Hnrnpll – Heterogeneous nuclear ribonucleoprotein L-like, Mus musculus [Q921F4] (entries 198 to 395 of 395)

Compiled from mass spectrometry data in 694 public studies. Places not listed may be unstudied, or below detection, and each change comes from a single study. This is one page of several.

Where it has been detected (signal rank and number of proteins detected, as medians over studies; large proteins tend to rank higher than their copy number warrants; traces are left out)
• bone marrow-derived dendritic cells	no. 1200 of 2900 (2 studies, 920 to 1500)
• small intestine epithelium	no. 1500 of 4200 (2 studies, 1200 to 1800)
• tenocytes	no. 1800 of 6200 (1 study)
• inhibitory forebrain neurons	no. 1400 of 3800 (1 study)
• hepatoma cells	no. 2200 of 8600 (1 study)
• colon (Mus musculus with Citrobacter rodentium)	no. 1600 of 4700 (1 study)
• blood basophils	no. 1400 of 3700 (1 study)
• kidney	no. 1700 of 5500 (22 studies, middle half 1300 to 2100)
• blood myeloid cells	no. 1800 of 6000 (1 study)
• splenic red pulp macrophages	no. 1900 of 6400 (1 study)
• submandibular gland	no. 1500 of 3900 (1 study)
• intestinal epithelial cells	no. 2000 of 7300 (1 study)
• splenic CD4+ T cells	no. 980 of 1700 (1 study)
• lymph node fibroblastic reticular cells	no. 1300 of 2800 (1 study)
• thalamus	no. 2300 of 8800 (1 study)
• stomach	no. 2100 of 7700 (3 studies, 1900 to 2700)
• leukemia stem cells	no. 1900 of 6100 (2 studies, 1500 to 2300)
• muscle	no. 1500 of 3500 (1 study)
• Th2 cells	no. 2100 of 7200 (2 studies, 1200 to 2900)
• cortex	no. 1400 of 3400 (4 studies, 810 to 3500)
• EpH4 cells	no. 1000 of 1800 (1 study)
• trachea	no. 880 of 1300 (1 study)
• sublingual gland	no. 1500 of 3900 (1 study)
• mixed forebrain culture	no. 1500 of 3300 (1 study)
• ventral tegmental area	no. 1400 of 3200 (1 study)
• colon	no. 1500 of 3400 (11 studies, middle half 1300 to 1700)
• CT26 cells	no. 1200 of 2100 (1 study)
• mini-oocytes	no. 2000 of 6000 (1 study)
• lens	no. 1400 of 3100 (2 studies, 1400 to 1500)
• activated CD4+ T cells	no. 1800 of 4600 (2 studies, 1600 to 2000)
• liver	no. 1900 of 5100 (72 studies, middle half 1500 to 2400)
• intestine	no. 2100 of 6000 (4 studies, 1500 to 2800)
• nucleus accumbens	no. 2000 of 5400 (1 study)
• RAW264.7 cells (Mus musculus with Streptococcus suis)	no. 1500 of 2800 (1 study)
• mast cells	no. 2300 of 6600 (1 study)
• diaphragm	no. 2200 of 6100 (1 study)
• forepaw	no. 1700 of 3500 (1 study)
• monocytic MDSCs	no. 1200 of 1900 (1 study)
• large intestine	no. 2400 of 7300 (1 study)
• quadriceps muscle	no. 2000 of 4700 (2 studies, 1800 to 2100)
• bone marrow-derived dendritic cells (Mus musculus with Murine coronavirus)	no. 1500 of 2600 (1 study)
• subcutaneous adipose tissue	no. 2300 of 6200 (2 studies, 2200 to 2500)
• medial prefrontal cortex	no. 1400 of 2400 (1 study)
• back skin	no. 1800 of 3600 (1 study)
• hepatocytes	no. 2100 of 4900 (4 studies, 1200 to 3500)
• visceral adipose tissue	no. 2400 of 6400 (2 studies, 2100 to 2700)
• right atrium	no. 2300 of 5500 (2 studies, 2200 to 2300)
• C2C12 myotubes	no. 1900 of 3700 (4 studies, 600 to 2300)
• skeletal muscle	no. 2200 of 5100 (4 studies, 1800 to 3000)
• epididymal white adipose tissue	no. 2400 of 6200 (3 studies, 1500 to 3000)
• left atrium	no. 2300 of 5300 (2 studies, 2200 to 2400)
• heart left ventricle	no. 2200 of 4600 (4 studies, 1700 to 2800)
• fetal liver HSPCs	no. 2000 of 3800 (1 study)
• peritoneal exudate cells	no. 2300 of 4700 (1 study)
• gonadal white adipocytes	no. 2900 of 7600 (1 study)
• forearm bone	no. 2600 of 6400 (1 study)
• pancreas	no. 2900 of 7400 (2 studies, 2800 to 2900)
• CGR8 cells	no. 2600 of 6000 (1 study)
• spinal cord	no. 2000 of 3500 (3 studies, 1300 to 3000)
• heart	no. 2300 of 4500 (15 studies, middle half 1800 to 2400)
• nucleus pulposus	no. 2200 of 4300 (1 study)
• brown adipose tissue	no. 2300 of 4700 (7 studies, 1400 to 3500)
• aortic root	no. 1700 of 2400 (1 study)
• peritoneal mast cells	no. 2400 of 4700 (1 study)
• morula	no. 2300 of 4300 (2 studies, 1300 to 3300)
• naive CD4+ T cells	no. 2200 of 3800 (3 studies, 720 to 2700)
• pelvis	no. 2800 of 6100 (1 study)
• tibialis anterior muscle	no. 2000 of 3000 (1 study)
• liver-recruited macrophages	no. 2500 of 4600 (1 study)
• subcutaneous white adipose tissue	no. 2900 of 6100 (3 studies, 2600 to 3500)
• primary hepatocytes	no. 2600 of 4900 (2 studies, 2600 to 2700)
• granulosa cells	no. 2100 of 3200 (1 study)
• cardiomyocytes	no. 2900 of 5800 (2 studies)
• femur	no. 3000 of 6200 (1 study)
• calvaria	no. 2600 of 4600 (1 study)
• kidney tubules	no. 3000 of 6100 (2 studies)
• circle of Willis	no. 2500 of 4000 (1 study)
• adipose tissue	no. 3300 of 6500 (1 study)
• gonadal adipose tissue	no. 3300 of 6400 (1 study)
• soleus muscle	no. 3000 of 4900 (4 studies, 2500 to 3200)
• left ventricle	no. 3000 of 4900 (4 studies, 2200 to 3500)
• right ventricle	no. 3100 of 4900 (3 studies, 2300 to 3100)
• sperm	no. 3000 of 4600 (2 studies, 2900 to 3100)
• mammary xenograft tumor (Homo sapiens with Mus musculus)	no. 5000 of 8100 (1 study)

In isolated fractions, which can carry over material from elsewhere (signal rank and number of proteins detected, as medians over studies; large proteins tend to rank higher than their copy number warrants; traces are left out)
• induced regulatory T cells, cell surface	no. 180 of 2400 (1 study)
• early differentiated embryonic stem cells, chromatin	no. 260 of 4200 (1 study)
• epiblast stem cells, chromatin	no. 320 of 4000 (1 study)
• embryonic stem cells, chromatin	no. 350 of 3500 (5 studies, 220 to 1200)
• brain, nucleus	no. 330 of 3100 (1 study)
• iKras PDAC cells, RNA-bound proteins (OOPS interface)	no. 290 of 2200 (1 study)
• brain endothelial cells, extracellular vesicles	no. 460 of 4900 (1 study)
• embryonic stem cells, nuclear extract	no. 390 of 3200 (2 studies, 350 to 440)
• pachytene/diplotene/diakinesis spermatocytes, chromatin	no. 320 of 2000 (1 study)
• liver, nucleus	no. 380 of 2800 (1 study)
• C2C12 cells, nucleus	no. 560 of 5800 (1 study)
• brain, RNA-bound proteins (XRNAX)	no. 200 of 670 (1 study)
• J774 macrophages, light membranes	no. 440 of 3100 (1 study)
• forebrain excitatory neurons, nucleus	no. 390 of 2100 (1 study)
• C2C12 cells, cytoplasm	no. 760 of 6900 (1 study)
• cortical neuron soma, soma	no. 730 of 5800 (1 study)
• liver, pericentric heterochromatin	no. 440 of 2100 (1 study)
• pancreas, soluble fraction	no. 620 of 4000 (1 study)
• retina outer nuclear layer, outer nuclear layer	no. 590 of 3200 (1 study)
• cerebral cortex, cytosol	no. 1000 of 8200 (1 study)
• brain, pericentric heterochromatin	no. 620 of 2800 (1 study)
• mesothelial cells, membranes	no. 920 of 6000 (1 study)
• embryonic fibroblasts, chromatin gradient fraction 4	no. 530 of 1900 (1 study)
• liver, extracellular matrix	no. 650 of 2800 (1 study)
• lung, nuclear extract	no. 1100 of 7400 (1 study)
• hippocampus, cytosol	no. 1200 of 7800 (1 study)
• embryonic stem cells, cytosol	no. 760 of 3300 (1 study)
• liver, nuclear extract	no. 1100 of 6500 (1 study)
• MH-S cells, extracellular vesicles	no. 890 of 4300 (1 study)
• bone marrow-derived dendritic cells, phagosomes	no. 650 of 2300 (1 study)
• embryonic stem cells, nucleus	no. 910 of 4200 (3 studies, 530 to 1200)
• pluripotent stem cells, chromatin	no. 1100 of 5600 (1 study)
• T-cell blasts, T-cell immunological synaptosomes	no. 820 of 3300 (1 study)
• bone marrow, membranes	no. 1400 of 8500 (1 study)
• mesothelial cells, cytosol	no. 1100 of 4200 (1 study)
• bone marrow neutrophils, neutrophil extracellular traps	no. 1300 of 4600 (1 study)
• kidney, nuclear extract	no. 1600 of 7200 (1 study)
• small intestinal epithelial cells, membranes	no. 1500 of 6400 (1 study)
• brain microvessels, microvascular fragments	no. 2000 of 9100 (1 study)
• cerebral cortex, synaptoneurosomes	no. 2100 of 8600 (1 study)
• liver, cytoplasm	no. 1900 of 6600 (1 study)
• bone marrow, cytoplasm	no. 2100 of 7300 (1 study)

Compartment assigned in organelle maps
• nucleus, non-chromatin	E14TG2a cells
• cytosol	RAW264.7 cells
• nucleus	liver

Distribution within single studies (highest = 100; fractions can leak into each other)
• thymus 100, spleen 10, lung 8
• blastocyst 100, morula 35, 8-cell embryo 27, 4-cell embryo 13, down to MII oocytes 9
• microglia 100, BV-2 cells 47, cultured microglia 32
• spleen 100, bone marrow 96, brain 80, lung 75, down to heart 30
• dorsal root ganglion 100, paw skin 77, dorsal spinal cord 66, sciatic nerve 48
• fractions of neural stem cells: nucleus 100, cytosol 56, whole 40
• cerebellum 100, olfactory bulb 75, frontal cortex 62, hippocampus 60, down to striatum 49

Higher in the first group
• 8-cell embryo vs 4-cell embryo [mouse oocytes and preimplantation embryos]: 2.1× (n=3)
• trametinib plus nintedanib (3 days) vs untreated [secreted proteins in concentrated culture supernatant of mouse 9091 pancreatic cancer cells]: 2.5× (n=3)
• trametinib plus nintedanib (7 days) vs untreated [secreted proteins in concentrated culture supernatant of mouse 9091 pancreatic cancer cells]: 2.7× (n=3)
• Myc knockout vs control [splenic follicular B cells from mice, sorted and activated in culture with anti-IgM and IL-4 for 24 h]: 2× (n=3)
• TLR9 ligand added vs none, in wild-type B cells stimulated with anti-IgM and anti-CD40 [splenic CD23+ B cells from mice, purified and stimulated in vitro]: 1.5× (n=4)
• TLR9 ligand added vs none, in Rock1 knockout B cells stimulated with anti-IgM and anti-CD40 [splenic CD23+ B cells from mice, purified and stimulated in vitro]: 1.4× (n=4)
• day 4 neutrophils vs day 0 progenitors, control cells [neutrophils differentiated from mouse Hoxb8 cells for 4 days vs mouse Hoxb8 cell-derived progenitors, before differentiation]: 1.5× (n=3)
• unilateral ureteral obstruction vs sham operation [kidney of adult mice]: 4.5× (n=5)
• sepsis-associated acute kidney injury vs sepsis without kidney injury, both 24 h after LPS [kidney of adult male C57BL/6 mice]: 2.5× (n=6)
• Apc/Smad4 intestinal cancer cachexia vs wild-type littermates, females [liver of C57BL/6N-background mice]: 1.4× (n=2)
• Apc/Smad4 intestinal cancer cachexia vs wild-type littermates, males [liver of C57BL/6N-background mice]: 1.4× (n=2)
• smooth muscle-specific LRP1 knockout vs wild type [superior mesenteric artery of 14-week-old mice]: 1.6× (n=4)

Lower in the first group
• wild-type C. rodentium-attached cells (6 dpi) vs uninfected [EpCAM+ colonic epithelial cells sorted from distal colon of C57BL/6 mice]: 1.6× (n=3)
• CRM12 C. rodentium-attached cells (6 dpi) vs uninfected [EpCAM+ colonic epithelial cells sorted from distal colon of C57BL/6 mice]: 1.6× (n=3)
• LPS (6 h) vs untreated, in MARCKS knockout cells [immortalized mouse macrophages with CRISPR MARCKS knockout]: 1.6× (n=3)
• high-fat diet-induced obesity vs chow-fed control [inguinal white adipose tissue of adult male C57BL/6J mice]: 1.8× (n=5)
• 4 weeks vs 1 week of age [kidney of C57BL/6J mice]: 1.7× (n=10)
• P0 vs E17 [neocortex lysate of CD-1 mice]: 2.1× (n=3)
• valinomycin with oleic acid vs valinomycin alone [mouse NIH-3T3 fibroblasts]: 2× (n=3)
• postnatal day 15 vs day 10 [oocytes isolated from mouse ovaries]: 3.2× (n=6)
• IFN-γ activation vs resting [phagosomes isolated from RAW264.7 mouse macrophages]: 3.5× (n=3)
• Tekt5 knockout vs wild type [epididymal spermatozoa of adult C57BL/6J mice]: quantified only in wild type (n=3)
• 4 weeks vs 1 week of age [spleen of C57BL/6J mice]: 1.5× (n=10)

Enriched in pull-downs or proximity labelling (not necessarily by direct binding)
• anti-EZH2 pull-down vs IgG control [immunoprecipitates from the cytoplasmic fraction of mouse B16 melanoma cells]: quantified only in EZH2 IP (n=3)
• UV cross-linked vs non-cross-linked, wild type [RNA-bound peptides from brain cells of 12-week-old wild-type and R6/2 Huntington's disease model mice]: 440× (n=5)
• UV cross-linked vs non-cross-linked, R6/2 model [RNA-bound peptides from brain cells of 12-week-old wild-type and R6/2 Huntington's disease model mice]: 120× (n=5)
• Twinkle-APEX2 vs empty vector [APEX2 proximity-labelling streptavidin pull-downs from mouse C2C12 myoblasts]: quantified only in Twinkle-APEX2 (n=3)
• TUBA4A pull-down vs GFP alone [affinity pull-downs from cultured mouse cells]: 3.3× (n=8)
• EdU pulse-chase (2 h) vs DMSO control with 2 h chase [streptavidin pull-downs of EdU-labelled DNA-bound proteins from murine polyomavirus-infected C57 mouse embryonic fibroblasts]: 4.2× (n=5)
• EU-labelled vs no-EU control, 0 h of NANOG degradation [EU-RNA click-chemistry pull-downs from mouse embryonic stem cells]: quantified only in EU 0 h (n=3)
• EU-labelled vs no-EU control, 2 h of NANOG degradation [EU-RNA click-chemistry pull-downs from mouse embryonic stem cells]: quantified only in EU 2 h (n=3)
• EU-labelled vs no-EU control, 6 h of NANOG degradation [EU-RNA click-chemistry pull-downs from mouse embryonic stem cells]: 18× (n=3)
• HRP-coated E. coli phagosome labeling vs unlabeled E. coli control [phagosome lumen proximity-labeling pull-downs from immortalized mouse bone marrow-derived macrophages]: 4.4× (n=3)
• UV-crosslinked vs non-crosslinked oligo-dT pull-down, normoxia [oligo-dT pull-downs of mRNA-bound proteins from mouse mIMCD-3 cells]: 2.8× (n=4)
• UV-crosslinked vs non-crosslinked oligo-dT pull-down, hypoxia [oligo-dT pull-downs of mRNA-bound proteins from mouse mIMCD-3 cells]: 2.3× (n=3)
• wild-type SFPQ pull-down vs empty vector [co-immunoprecipitations from mouse N2A cells expressing HA-tagged human SFPQ variants or empty vector]: 2.2× (n=4)
• altSFPQ pull-down vs empty vector [co-immunoprecipitations from mouse N2A cells expressing HA-tagged human SFPQ variants or empty vector]: 2.2× (n=4)
• NLS-truncated SFPQ pull-down vs empty vector [co-immunoprecipitations from mouse N2A cells expressing HA-tagged human SFPQ variants or empty vector]: 2× (n=4)
• R4 peptide pull-down vs N4 control peptide pull-down [pull-downs with biotinylated peptides from sciatic nerve axoplasm of mice]: quantified only in R4 peptide (n=3)

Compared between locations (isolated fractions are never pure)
• brain capillary fraction vs whole brain lysate [Mus musculus]: 1.9× lower (n=4)
• cerebellum vs hippocampus, males [Mus musculus synaptic membranes]: 3.1× higher (n=4)
• cerebellum vs frontal cortex [Mus musculus]: 1.6× higher (n=8)
• GFP-positive interneurons vs GFP-negative cells, both from sham mice [Mus musculus]: 3.2× higher (n=6)
• dentate gyrus granule cells vs CA pyramidal cells [Mus musculus]: 1.5× higher (n=2)
• dorsal spinal cord vs dorsal root ganglia [Mus musculus]: 1.5× lower (n=6)
• kidney vs brain [Mus musculus]: 1.5× lower (n=2)
• kidney vs liver, ZT4 [Mus musculus nuclear extract]: 1.6× lower (n=3)
• liver vs brain [Mus musculus]: 1.4× lower (n=2)
• liver vs brain [Mus musculus]: 1.6× lower (n=2)
• nucleus vs whole cell input [mouse neural stem cells]: 2.5× higher (n=4)
• nucleus vs cytosol [mouse neural stem cells]: 1.8× higher (n=4)
• pDC vs cDC1 [Mus musculus]: 7.7× lower (n=4)
• pDC vs cDC2 [Mus musculus]: 6.2× lower (n=4)
• outer nuclear layer vs photoreceptor segments, in control mice [Mus musculus]: 5.6× higher (n=6)
• TIS vs parental cell lysate [Mus musculus T-cell blasts]: 5.9× lower (n=3)
• exosomes vs parental cell lysate [Mus musculus T-cell blasts]: 3.6× lower (n=3)
• CD8+ vs CD4+ T-cell blast lysate [Mus musculus T-cell blasts]: 1.7× lower (n=3)
• thymus vs spleen [Mus musculus]: 8.3× higher (n=3)

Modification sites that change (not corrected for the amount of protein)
• S107 phosphorylation (Q921F4): EPO vs untreated, wild-type JAK2 [mouse Ba/F3 pro-B cells expressing JAK2]: quantified only in WT EPO (n=4)
• S8 phosphorylation (Q921F4): HBSS starvation (1 h) vs fed DMEM, in ULK1-re-expressing cells [ULK1/ULK2 double knockout mouse embryonic fibroblasts]: 2.6× lower (n=5)
• S8 phosphorylation (Q921F4): 450 mOsm/l medium vs 350 mOsm/l control, both at 37 °C [quiescent primary lung fibroblasts from mice, grown to confluence in culture]: 1.4× lower (n=2)
• S8 phosphorylation (Q921F4): 32 °C vs 37 °C, both in 350 mOsm/l medium [quiescent primary lung fibroblasts from mice, grown to confluence in culture]: 1.4× higher (n=2)